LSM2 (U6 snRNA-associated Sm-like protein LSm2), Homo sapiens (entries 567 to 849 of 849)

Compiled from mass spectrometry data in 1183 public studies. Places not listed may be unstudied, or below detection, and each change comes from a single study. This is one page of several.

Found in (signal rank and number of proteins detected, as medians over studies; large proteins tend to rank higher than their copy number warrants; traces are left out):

naive pluripotent stem cells | no. 2100 of 4300 (1 study)
monocytes (Homo sapiens with Zika virus) | no. 1700 of 2800 (1 study)
right atrium | no. 2300 of 5200 (2 studies, 2300 to 2400)
medulloblastoma | no. 2800 of 7700 (2 studies, 1500 to 4100)
left ventricle | no. 2400 of 5600 (4 studies, 1200 to 3600)
prefrontal cortex | no. 2300 of 5100 (2 studies, 1100 to 3500)
cholangiocytes | no. 2800 of 7500 (1 study)
spleen | no. 1800 of 3200 (1 study)
kidney | no. 2000 of 3900 (3 studies, 1400 to 2500)
pancreas | no. 2600 of 6200 (3 studies, 890 to 2700)
iPSC-derived neural cells | no. 3000 of 8300 (1 study)
skin fibroblasts | no. 2200 of 4500 (6 studies, 1100 to 3400)
SF188 cells | no. 1700 of 2800 (1 study)
Hs 578T cells | no. 2500 of 5600 (2 studies, 1200 to 3700)
HBEC3-KT cells | no. 2200 of 4600 (1 study)
induced hepatocytes | no. 2500 of 5900 (1 study)
SCC61 cells | no. 1900 of 3300 (1 study)
PL45 cells | no. 1600 of 2500 (1 study)
myocardium | no. 1800 of 2800 (1 study)
RS4;11 cells | no. 2500 of 5800 (1 study)
JSQ-3 cells | no. 1900 of 3300 (1 study)
3D bone model | no. 1900 of 3300 (1 study)
mesenchymal stem cells | no. 2600 of 6300 (3 studies, 1800 to 2700)
MRC-5 cells (Homo sapiens with Simian adenovirus Y25 with Severe acute respiratory syndrome coronavirus 2) | no. 2600 of 5900 (1 study)
muscle-tendon tissue | no. 1800 of 3000 (1 study)
iris | no. 1800 of 2800 (1 study)
thyroid gland | no. 2200 of 4100 (2 studies, 2000 to 2300)
HPAF-II cells | no. 2100 of 3800 (2 studies, 1300 to 2900)
right ventricle myocardium | no. 1700 of 2600 (1 study)
prostate | no. 1700 of 2500 (3 studies, 640 to 2400)
fibroblasts (Homo sapiens with Murine respirovirus) | no. 2900 of 7300 (1 study)
hepatocytes | no. 2200 of 4100 (5 studies, 1600 to 2300)
synovial fibroblasts | no. 2200 of 4100 (2 studies, 1000 to 3300)
SEM cells | no. 3100 of 8100 (1 study)
left atrium | no. 2500 of 5300 (1 study)
HEL92.1.7 cells | no. 2600 of 5800 (1 study)
T2 cells | no. 2300 of 4700 (1 study)
NB4 cells | no. 2400 of 4900 (2 studies, 2100 to 2700)
heart left ventricle | no. 2800 of 6800 (2 studies, 2700 to 3000)
hepatocyte spheroids | no. 1900 of 3100 (2 studies, 1700 to 2100)
nasal epithelium ALI culture | no. 2300 of 4300 (1 study)
embryoid bodies | no. 3000 of 7200 (1 study)
glioblastoma tumor | no. 1900 of 3100 (1 study)
CHLA-266 cells | no. 1800 of 2700 (1 study)
fibroblasts (Homo sapiens with Human betaherpesvirus 5) | no. 2900 of 6900 (1 study)
SIG-M5 cells | no. 2700 of 5800 (1 study)
liver | no. 2400 of 4800 (17 studies, middle half 2100 to 2800)
GSC456 glioblastoma stem cells | no. 2900 of 7000 (1 study)
hepatic stellate cells | no. 2800 of 6400 (1 study)
UT-7 cells | no. 2700 of 5900 (1 study)
A549-hACE2 cells | no. 2900 of 6700 (1 study)
pancreatic islets | no. 2700 of 5800 (2 studies, 2600 to 2700)
VCaP cells | no. 2800 of 6300 (2 studies, 2700 to 2900)
A549-ACE2 cells (Homo sapiens with Severe acute respiratory syndrome-related coronavirus) | no. 2700 of 5700 (1 study)
ML-2 cells | no. 2700 of 5800 (1 study)
intracellular in epithelial cells (Pseudomonas aeruginosa with Homo sapiens) | no. 2300 of 4200 (1 study)
cancer-associated fibroblasts | no. 2900 of 6700 (2 studies, 2400 to 3400)
bone marrow mesenchymal stromal cells | no. 2500 of 4800 (2 studies, 2100 to 2800)
A549-hACE2 cells (Homo sapiens with Severe acute respiratory syndrome coronavirus 2) | no. 2900 of 6700 (1 study)
nasal epithelium ALI culture (Homo sapiens with Severe acute respiratory syndrome coronavirus 2) | no. 2300 of 4300 (1 study)
retinal pigment epithelium | no. 3000 of 7100 (1 study)
VL-17A cells | no. 2800 of 6100 (1 study)
monocytes | no. 1900 of 3000 (3 studies, 1600 to 2000)
aortic smooth muscle cells | no. 2600 of 5300 (1 study)
HEL cells | no. 2700 of 5500 (1 study)
HSC-6 cells | no. 2100 of 3200 (1 study)
DKFZ-BT66 cells | no. 2800 of 5700 (1 study)
soleus muscle | no. 2500 of 4700 (2 studies, 1900 to 3100)
HFFF2 cells | no. 3000 of 6700 (1 study)
MM6 cells | no. 2800 of 5900 (1 study)
bronchial epithelial cells | no. 2700 of 5500 (1 study)
cortical organoids | no. 2500 of 4900 (4 studies, 1000 to 2900)
intestinal organoid monolayers (Homo sapiens with microbial community) | no. 2900 of 6300 (1 study)
HaCaT cells (Homo sapiens with Human alphaherpesvirus 1) | no. 2800 of 5800 (1 study)
midbrain organoids | no. 2400 of 4400 (2 studies, 1200 to 3700)
thoracic aorta | no. 3000 of 6800 (1 study)
choroid plexus organoids | no. 2900 of 6300 (1 study)
NCI-H1568 cells | no. 3100 of 7200 (1 study)
parietal cortex | no. 2200 of 3700 (1 study)
bronchial epithelial cells (Homo sapiens with Severe acute respiratory syndrome-related coronavirus) | no. 2700 of 5400 (1 study)
primary hepatocytes | no. 2700 of 5400 (2 studies, 2600 to 2900)
head and neck squamous cell carcinoma tumor | no. 3600 of 9200 (1 study)
LX-2 cells | no. 3200 of 7300 (2 studies, 2000 to 4300)
bronchoalveolar lavage fluid | no. 2100 of 3300 (2 studies, 1300 to 2900)
foreskin fibroblasts | no. 2700 of 5100 (2 studies, 1800 to 3500)
olfactory mucosa | no. 2200 of 3300 (1 study)
lung endothelial cells | no. 3500 of 8500 (1 study)
SET-2 cells | no. 2900 of 5900 (1 study)
kidney tubulointerstitium | no. 3100 of 6800 (1 study)
PNT1A cells | no. 2800 of 5300 (1 study)
brainstem | no. 2400 of 4000 (1 study)
occipital cortex | no. 2400 of 3800 (1 study)
frontal cortex | no. 2400 of 3900 (4 studies, 2000 to 3200)
olfactory bulb | no. 2200 of 3300 (1 study)
ovarian carcinoma | no. 2600 of 4400 (1 study)
THP-1 cells (Homo sapiens with Mycobacterium marinum) | no. 2100 of 3100 (1 study)
1BR3-hTERT cells | no. 3300 of 7400 (1 study)
HPNE cells | no. 2700 of 4900 (1 study)
cancer cell lines | no. 3300 of 6900 (2 studies, 2900 to 3600)
urothelial tumor cells | no. 2400 of 3700 (1 study)
tumor | no. 3100 of 6200 (1 study)
PLB-985 cells | no. 3000 of 5900 (1 study)
blood platelets | no. 2400 of 3700 (2 studies, 1900 to 2900)
Ewing sarcoma xenograft tumors (Homo sapiens with Mus musculus) | no. 3000 of 5600 (1 study)
blood outgrowth endothelial cells | no. 3600 of 8300 (1 study)
MUTZ-3 cells | no. 2600 of 4200 (1 study)
OMM2.3 cells | no. 2300 of 3300 (1 study)
meibomian gland carcinoma cells | no. 2500 of 3800 (1 study)
honeycomb cyst airway | no. 2400 of 3500 (1 study)
SiHa cells (Homo sapiens with Human papillomavirus type 16) | no. 2500 of 3900 (1 study)
OCI-AML5 cells | no. 3100 of 5900 (1 study)
KBM-7 cells | no. 3600 of 7500 (1 study)
Mono-Mac-6 cells | no. 3200 of 6000 (1 study)
trophoblast stem cells | no. 3000 of 5200 (2 studies)
kidney endothelial cells | no. 3800 of 8500 (1 study)
dentate gyrus | no. 2900 of 4900 (1 study)
bronchial epithelial cells (Homo sapiens with Severe acute respiratory syndrome coronavirus 2) | no. 3100 of 5400 (1 study)
liver spheroids | no. 3300 of 5900 (1 study)
NCI-H23 cells | no. 3300 of 6100 (2 studies, 1800 to 4900)
TEX cells | no. 3600 of 6800 (1 study)
pancreatic neuroendocrine neoplasm | no. 3700 of 7000 (1 study)
oral squamous cell carcinoma | no. 3000 of 4600 (1 study)
temporal cortex | no. 3200 of 5300 (1 study)
Huh7 cells (Homo sapiens with MERS coronavirus) | no. 3700 of 6900 (1 study)
KMS-34 cells | no. 3100 of 4700 (1 study)
HEK293A cells | no. 3000 of 4400 (1 study)
interventricular septum | no. 3400 of 5400 (1 study)
medulloblastoma tumor | no. 4200 of 8300 (1 study)
metastatic pancreatic ductal adenocarcinoma tumor | no. 3800 of 7000 (1 study)
gingival fibroblasts (Homo sapiens with Human alphaherpesvirus 1) | no. 3300 of 5200 (1 study)
exocrine pancreas parenchyma | no. 3600 of 5900 (1 study)
iPSC-derived midbrain progenitor cells | no. 3800 of 6700 (1 study)
pelvis | no. 3500 of 5400 (1 study)
pancreatic stroma | no. 3600 of 5300 (1 study)
kidney tubular epithelial cells | no. 4700 of 9200 (1 study)
valve interstitial cells | no. 4400 of 7600 (1 study)
proximal tubular epithelial cells | no. 4000 of 6400 (1 study)
bone marrow mesenchymal stem cells | no. 3800 of 5500 (2 studies, 2700 to 4800)
RC-K8 cells | no. 4500 of 7800 (1 study)
MDA-MB-231-LM2 cells | no. 3900 of 5600 (1 study)
patient-derived tumoroids | no. 4300 of 6600 (1 study)
osteosarcoma cells | no. 4500 of 7100 (1 study)
LS1034 cells | no. 4700 of 7900 (1 study)
urothelial cells (Homo sapiens with BK polyomavirus) | no. 4700 of 7500 (1 study)
giant cell tumor of bone cells | no. 4600 of 7000 (1 study)
renal proximal tubular epithelial cells (Homo sapiens with BK polyomavirus) | no. 4900 of 7500 (1 study)
urothelial cells | no. 5000 of 7500 (1 study)
renal proximal tubular epithelial cells | no. 5000 of 7500 (1 study)
NCI-H929 cells | no. 5300 of 8500 (1 study)

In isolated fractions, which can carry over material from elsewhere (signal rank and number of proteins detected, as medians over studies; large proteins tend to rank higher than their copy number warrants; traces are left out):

HEK293F cells, nucleus | no. 280 of 5100 (1 study)
IMR-90 cells, soluble fraction | no. 370 of 7100 (1 study)
HEK293 cells, nucleoplasm | no. 320 of 4000 (1 study)
HEK293 cells, Sarkosyl-soluble fraction | no. 400 of 3300 (1 study)
MDA-MB-231 cells, membranes | no. 510 of 4300 (1 study)
foreskin fibroblasts, nucleus | no. 520 of 4500 (1 study)
HEK293F cells, cytoplasm | no. 680 of 5700 (1 study)
THP-1 cells, culture medium | no. 400 of 2000 (1 study)
HEK293 cells, chromatin | no. 660 of 4500 (1 study)
MDA-MB-231 cells, nucleus | no. 670 of 4600 (1 study)
SW480 cells, culture medium | no. 710 of 5100 (1 study)
U2OS cells, microtubule-enriched residue | no. 560 of 2800 (1 study)
HCT116 cells, culture medium | no. 550 of 2500 (1 study)
HEK293 cells, cytosol | no. 520 of 2200 (2 studies, 240 to 790)
MDA-MB-231 cells, cytosol | no. 740 of 4200 (1 study)
KBM-7 cells, chromatin | no. 700 of 3200 (1 study)
pancreatic ductal adenocarcinoma cells, secretome | no. 750 of 3100 (1 study)
Jurkat cells, extracellular vesicles | no. 870 of 3600 (1 study)
NGP cells, plasma membrane | no. 1100 of 5500 (1 study)
HCT116 cells, nucleus | no. 850 of 3100 (2 studies, 800 to 900)
U2OS cells, chromatin | no. 960 of 3600 (2 studies, 870 to 1100)
NB-EBC1 cells, plasma membrane | no. 1100 of 5000 (1 study)
amniotic fluid, extracellular vesicles | no. 970 of 3400 (1 study)
NBL-S cells, plasma membrane | no. 1200 of 4800 (1 study)
neuroblastoma xenograft, plasma membrane | no. 1100 of 4300 (1 study)
engineered vascular tissue, soluble extract | no. 1600 of 8100 (1 study)
retina, lysis buffer extract | no. 1200 of 4400 (1 study)
NLF cells, plasma membrane | no. 1200 of 4300 (1 study)
BEAS-2B cells, cytoplasm | no. 1100 of 3800 (1 study)
brain white matter, myelin | no. 1200 of 4600 (1 study)
HEK293 cells, soluble fraction | no. 1200 of 4200 (1 study)
BLaER1 cells, chromatin | no. 1400 of 4800 (1 study)
SK-N-BE(2)-C cells, plasma membrane | no. 1400 of 4900 (1 study)
foreskin fibroblasts, cytoplasm | no. 1600 of 5900 (1 study)
naive pluripotent stem cells, chromatin | no. 1600 of 5600 (1 study)
LS1034 cells, culture medium | no. 1700 of 5700 (1 study)
engineered vascular tissue, ECM-enriched extract (guanidine) | no. 2100 of 7800 (1 study)

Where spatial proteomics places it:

nucleus | NCI-H1975 cells, NCI-H2009 cells, Flp-In 293 cells, U2OS cells, THP-1 cells, HCT116 cells, CFBE41o- cells

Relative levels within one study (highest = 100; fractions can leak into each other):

embryoid bodies 100, embryonic stem cells 86, foreskin fibroblasts 52
ME-1 cells 100, EOL-1 cells 90, SD-1 cells 77, PL-21 cells 75, down to OCI-AML2 cells 33
COR-L24 cells 100, KYSE-270 cells 46, TT cells 39, SU.86.86 cells 35
embryonic stem cells 100, 2102Ep cells 84, foreskin fibroblasts 41
lateral ganglionic eminence 100, dorsal subventricular zone 93, striatum 90, cerebral cortex 87, down to spinal cord 42
induced pluripotent stem cells 100, iPSC-derived endothelial cells 56, HUVEC 48
fractions of trophectoderm stem cells: whole 100, extracellular vesicles 45
vertebra 100, skull 84, pelvis 43
HPAC cells 100, Panc 10.05 cells 93, SW1990 cells 83, AsPC-1 cells 78, down to PANC-1 cells 29
NCI-H23 cells culture medium 100, NCI-H1975 cells culture medium 42, NCI-H1437 cells culture medium 38
A2780 cells 100, IGROV1 cells 100, ES-2 cells 88, KURAMOCHI cells 76, down to CaOV3 cells 41
fractions of HEK293T cells: whole 100, microsomes 86, REEP5-positive ER membrane vesicles 44
fractions of HEK293T cells: whole 100, microsomes 92, SEC61b-positive ER membrane vesicles 43

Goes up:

PeS-9 (4 µM, 48 h) vs DMSO vehicle — human 22Rv1 prostate cancer cells — 1.6× (n=3)
gemcitabine (20 nM, 24 h) vs untreated — human A375 melanoma cells — 1.5× (n=3)
PRDX6 knockdown vs control siRNA, both with 4 Gy ionizing radiation — human A549 lung carcinoma cells — 1.5× (n=3)
5 µM CdCl2 (24 h) vs untreated — human BEAS-2B bronchial epithelial cells — quantified only in 5 µM Cd (n=6)
bone marrow (immature) reticulocytes vs circulating reticulocytes — human bone marrow reticulocytes vs human circulating reticulocytes isolated from peripheral blood — 3.2× (n=4)
MG132 vs DMSO in cysteine-free medium — human HEK293T cells — 1.7× (n=4)
HNF4A DNA-binding domain deletion vs wild type, at day 16 — immature hepatocytes (day 16 of differentiation) derived from human embryonic stem cells — 1.6× (n=4)
narciclasine (24 h) vs DMSO — human HMC3 microglial cells — 1.6× (n=3)
day 8 vs day 0 of neuronal differentiation — H9 human embryonic stem cells differentiating into induced neurons by NGN2 induction — 1.5× (n=2)
day 10 vs day 0 of neuronal differentiation — H9 human embryonic stem cells differentiating into induced neurons by NGN2 induction — 1.4× (n=2)
day 12 vs day 0 of neuronal differentiation — H9 human embryonic stem cells differentiating into induced neurons by NGN2 induction — 1.4× (n=2)
iPSC 201B7 vs parental dermal fibroblasts — human induced pluripotent stem cells 201B7 vs human dermal fibroblasts HDF1388 in culture — 2.8× (n=3)
imatinib-resistant ImR vs parental K562, both drug-free — human K562 chronic myeloid leukemia cells and their imatinib-resistant derivative ImR — 1.4× (n=4)
day 34 vs day 22 of differentiation — kidney organoids differentiated from human induced pluripotent stem cells — 1.5× (n=3)
formalin-fixed paraffin-embedded vs fresh frozen preservation — WHO grade I meningioma tumour tissue from patients — 2.9× (n=8)
IGF1 supplementation vs none, day 10 of differentiation — primary human myotubes differentiated in culture from skeletal muscle myoblasts in serum-free medium — 2.9× (n=4)
PAR2 agonist AC 264613 (100 µM, 3 h) vs untreated — neutrophil extracellular traps released by human blood neutrophils — 9.1× (n=3)
BCL2 inhibitor (72 h) vs DMSO — human high-grade serous ovarian cancer cells — 1.6× (n=3)
pancreatoblastoma vs normal — formalin-fixed paraffin-embedded pancreas tissue from people — 1.8× (n=9)

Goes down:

6 Gy irradiation (48 h) vs untreated, in PBRM1 knockout cells — human 1BR3-hTERT immortalized fibroblasts — 1.3× (n=2)
term vs second trimester gestation — extracellular vesicles isolated from human amniotic fluid — 2.1× (n=6)
EBV infection (28 days) vs uninfected — primary B cells isolated from human peripheral blood and cultured — 1.5× (n=3)
adipogenic differentiation (14 days) vs undifferentiated — human bone marrow-derived mesenchymal stromal cells expanded in culture — 2.9× (n=5)
hESC-macrophage engraftment vs no macrophages, day 14 — engineered cardiac microtissues from human embryonic stem cell-derived cardiomyocytes and fibroblasts — 1.6× (n=9)
96 h after BCR stimulation vs before stimulation — primary chronic lymphocytic leukemia B cells from peripheral blood of patients, cultured ex vivo — 1.7× (n=6)
STM METTL3 inhibitor vs DMSO — cultured human cells — 1.3× (n=4)
90 days of differentiation vs undifferentiated stem cells — human neocortex-derived neuroepithelial stem cell cultures — 1.6× (n=3)
CSC-enriched spheroids in serum-free 3D culture vs adherent parental cells in serum-containing medium — human HCT116 colorectal cancer cells — 1.6× (n=3)
day 11 vs day 7 of culture — human hematopoietic stem cells cultured ex vivo — 2.6× (n=4)
day 12 of HC3X differentiation vs day 0 undifferentiated — human induced pluripotent stem cells undergoing hepatogenic differentiation — 2× (n=4)
day 20 of HC3X differentiation vs day 0 undifferentiated — human induced pluripotent stem cells undergoing hepatogenic differentiation — 1.9× (n=4)
miR-940 overexpression vs control pre-miR transfection — human HT-1080 fibrosarcoma cells — 11× (n=4)
ionizing radiation-induced senescence vs proliferating cells — human hTERT RPE-1 retinal pigment epithelial cells — 1.6× (n=4)
Ngn2-induced neurons (18 days) vs hiPSCs — human hiPSC-derived Ngn2-induced neurons vs human hiPSCs — 2.8× (n=2)
day 40 neurons vs undifferentiated iPSCs — human iPSC-derived NGN2-induced glial-free excitatory neurons (igNeurons) differentiated from iPSCs — 1.7× (n=3)
day 60 vs day 5 of maturation, cTnC D65A mutant — human iPSC-derived cardiomyocytes — 2.8× (n=3)
iPSC-derived endothelial cells (day 21) vs undifferentiated iPSCs — human iPSC-derived endothelial cells vs human induced pluripotent stem cells — 1.7× (n=3)
day 11 of differentiation vs day 0 iPSCs — human Ff-I01 iPSCs differentiated into hepatocyte-like cells in 2D culture — 1.5× (n=3)
day 13 of differentiation vs day 0 iPSCs — human Ff-I01 iPSCs differentiated into hepatocyte-like cells in 2D culture — 1.9× (n=3)
day 17 of differentiation vs day 0 iPSCs — human Ff-I01 iPSCs differentiated into hepatocyte-like cells in 2D culture — 2.2× (n=2)
day 21 of differentiation vs day 0 iPSCs — human Ff-I01 iPSCs differentiated into hepatocyte-like cells in 2D culture — 2.2× (n=3)
TGF-β1 (10 days) vs untreated — human MCF10A cells — 1.3× (n=2)
palbociclib (7 days) vs DMSO, in serum-containing medium — human MDA-MB-231 breast cancer cells — 1.3× (n=2)
day 10 vs day 1 of differentiation, without IGF1 — primary human myotubes differentiated in culture from skeletal muscle myoblasts in serum-free medium — 2.4× (n=4)
wheldone (1 µM, 24 h) vs DMSO — human OV231 ovarian cancer cells — 1.5× (n=3)
day 18 vs day 0 of neuronal induction, 3D culture — human ReNcell neural stem cells differentiated into neurons — 1.7× (n=2)
ST8Sia2 siRNA silencing vs transfection reagent alone, both infected with T. cruzi — human SH-SY5Y neuroblastoma cells infected with Trypanosoma cruzi — quantified only in control (n=3)
Sertoli cell only syndrome vs obstructive azoospermia with normal spermatogenesis — formalin-fixed paraffin-embedded testis biopsies from men with azoospermia — 2.1× (n=9)
DON plus prostratin vs untreated — human U1 promonocytic cells latently infected with HIV-1 — 1.3× (n=3)
aging vs control — human WI-38 fibroblast cells — 1.9×

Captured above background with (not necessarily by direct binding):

m6A-methylated ARE probe vs unmethylated probe — RNA probe (GGACU-UUAUU ARE motif) pull-downs from lysates of activated human T cells — 3.3× (n=4, technical repeats)
PIH1D1 BioID vs EGFP BioID, with FBS — streptavidin pull-downs of BioID-labelled proteins from human Flp-In T-REx 293 cells — quantified only in PIH1D1 FBS (n=3)
PIH1D1 BioID vs EGFP BioID, starvation — streptavidin pull-downs of BioID-labelled proteins from human Flp-In T-REx 293 cells — quantified only in PIH1D1 starved (n=3)
anti-FLAG (FLAG-TCF7L1) pull-down vs IgG control — chromatin immunoprecipitates from doxycycline-induced human H9-TCF7L1 embryonic stem cells — quantified only in FLAG-TCF7L1 (n=3)
RBM42-APEX2 pull-down vs parental control without APEX2, untreated — streptavidin pull-downs of biotinylated nuclear proteins from human HCT116 cells — quantified only in RBM42-APEX2 untreated (n=3)
RBM42-APEX2 pull-down vs parental control without APEX2, both etoposide-treated — streptavidin pull-downs of biotinylated nuclear proteins from human HCT116 cells — quantified only in RBM42-APEX2 etoposide (n=3)
UV crosslinked vs non-crosslinked — poly(A) RNA-bound proteins from mitochondria isolated from 4-thiouridine-labelled human HEK293e cells — 7.6× (n=6)
EHMT2-BirA*Flag pull-down vs BirA*Flag alone — streptavidin pull-downs from human HEK293 cells — 6.4× (n=3)
tLT330-BirA*Flag pull-down vs BirA*Flag alone — streptavidin pull-downs from human HEK293 cells — 4.6× (n=3)
hydroxylamine-treated (S-palmitoylated protein enrichment) vs no hydroxylamine control — acyl-biotin exchange streptavidin pull-downs from human HEK293 cells — 9.8× (n=4)
H1.2 pull-down vs empty beads — Strep-Tactin pull-downs from human HEK293T cell lysate — 24× (n=3)
GFP-WDFY2 pull-down vs GFP alone — GFP-Trap pull-downs from human hTERT-RPE1 cells stably expressing GFP-WDFY2 vs GFP-Trap pull-downs from human hTERT-RPE1 cells stably expressing GFP — quantified only in GFP-WDFY2 (n=3)
ARNTL pull-down vs IgG, cells treated with enzalutamide for 48 h — RIME pull-downs from human LNCaP prostate cancer cells — quantified only in ARNTL enzalutamide (n=4)
5' cap0 dsRNA vs 5' hydroxyl dsRNA — nucleic acid affinity pull-downs from lysates of human THP-1 cells — quantified only in dsRNA-CAP0 (n=4)

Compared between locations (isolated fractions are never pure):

embryonal carcinoma cells vs foreskin fibroblasts — Homo sapiens — 2× higher (n=3)
blood outgrowth endothelial cells vs umbilical vein endothelial cells, both untreated — Homo sapiens — 2.9× lower (n=3)
density fraction 4 (endo-lysosomal-enriched EVs) vs fraction 1 (plasma membrane-enriched EVs) — extracellular vesicles isolated by density gradient from postmortem brain tissue of individuals with Alzheimer's disease — 1.8× lower (n=8)
density fraction 8 vs fraction 1 — extracellular vesicles isolated by density gradient from postmortem brain tissue of individuals with Alzheimer's disease — 3× lower (n=5)
CAF secretome vs colorectal cancer cell secretome — Homo sapiens culture medium — 1.5× lower (n=9)
nucleus vs cytoplasm in mock-infected cells — Homo sapiens cultured cells — 5× higher (n=4)
cultured fibroblasts vs cultured keratinocytes — Homo sapiens — 3× lower (n=5)
embryonic stem cells vs foreskin fibroblasts — Homo sapiens — 2.5× higher (n=3)
foreskin fibroblasts vs H9 embryonic stem cells — Homo sapiens — 1.6× lower (n=3)
foreskin fibroblasts vs HS980 embryonic stem cells — Homo sapiens — 1.3× lower (n=3)
nuclear vs cytoplasmic fraction, mock-infected — Homo sapiens foreskin fibroblasts — 4.8× higher (n=3)
nuclear fraction vs cytoplasmic fraction — Homo sapiens HEK293F cells — 3.1× higher (n=4)
HUVECs vs iPSCs — Homo sapiens — 2.1× lower (n=3)
KURAMOCHI vs CAOV3 cells — Homo sapiens — 1.8× higher (n=6)
liver sinusoidal endothelial cells vs hepatocytes — Homo sapiens — 2.8× higher (n=3)
RKO cells vs iPSCs — Homo sapiens — 1.6× higher (n=3)
skull vs pelvis — Homo sapiens — 1.8× higher (n=15)
extracellular vesicles vs whole cell lysate — Homo sapiens trophectoderm stem cells — 1.8× lower (n=6)

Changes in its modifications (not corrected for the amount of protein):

K50 acetylation (Q9Y333): HDAC3 knockout with catalytically inactive HDAC3 vs wild type — human HAP1 cells — 1.3× lower (n=3)